## P2RX1 (P2X purinoceptor 1), Homo sapiens

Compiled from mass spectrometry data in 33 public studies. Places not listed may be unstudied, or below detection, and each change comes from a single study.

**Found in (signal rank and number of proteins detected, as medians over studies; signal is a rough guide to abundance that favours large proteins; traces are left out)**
* skin mast cells — #790 of 2900 (1 study)
* temporal artery — #1200 of 4200 (1 study)
* platelets — #1100 of 3300 (6 studies, 830 to 1500)
* blood platelets — #1100 of 2600 (4 studies, 700 to 1700)
* adipose tissue mast cells — #1200 of 3000 (1 study)
* occipital artery — #1500 of 4200 (1 study)
* blood — #1600 of 3400 (1 study)
* blood neutrophils — #2300 of 4000 (7 studies, 1200 to 2700)
* neutrophils — #2800 of 5000 (1 study)
* bone marrow plasma cells — #3000 of 5900 (1 study)
* peripheral blood mononuclear cells — #3300 of 6300 (3 studies, 2300 to 3600)
* urinary bladder — #2900 of 4600 (1 study)
* AML cells — #4000 of 6000 (1 study)
* MV4-11 cells — #4800 of 7000 (2 studies, 4600 to 5000)

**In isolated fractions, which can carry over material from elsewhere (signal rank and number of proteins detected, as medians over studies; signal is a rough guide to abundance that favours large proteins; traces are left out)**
* plasma cells, cell surface — #440 of 3500 (1 study)

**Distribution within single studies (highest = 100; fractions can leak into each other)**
* TMD5 cells 100, Kasumi-10 cells 65, SUP-B15 cells 52, MOLT-13 cells 39, down to MOLT-3 cells 8

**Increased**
* palbociclib (24 h) vs DMSO [human MM.1S multiple myeloma cells]: 1.4-fold (n=2)
* YKL-06-102 (24 h) vs DMSO [human MM.1S multiple myeloma cells]: 1.5-fold (n=2)
* reconditioning with whole blood vs decellularized [tissue-engineered human veins]: 4.2-fold (n=15)

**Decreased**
* term vs second trimester gestation [extracellular vesicles isolated from human amniotic fluid]: quantified only in Second trimester (n=6)

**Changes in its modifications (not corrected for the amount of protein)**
* S388 phosphorylation (P51575): CRP-XL (10 µg/ml, 5 min) vs resting [washed blood platelets from healthy adult volunteers]: 1.6-fold higher (n=5)
* S388 phosphorylation (P51575): SCF (8 min) vs untreated [human skin-derived mast cells cultured from skin]: 2.2-fold higher (n=3)
* S388 phosphorylation (P51575): SCF (30 min) vs untreated [human skin-derived mast cells cultured from skin]: 2.7-fold higher (n=3)
* S388 phosphorylation (P51575): SCF (8 min) vs untreated [human skin-derived mast cells cultured from foreskin tissue]: 2.2-fold higher (n=3)
* S388 phosphorylation (P51575): SCF (30 min) vs untreated [human skin-derived mast cells cultured from foreskin tissue]: 2.7-fold higher (n=3)
* T398 phosphorylation (P51575): CRP-XL (10 µg/ml, 5 min) vs resting [washed blood platelets from healthy adult volunteers]: 1.8-fold higher (n=5)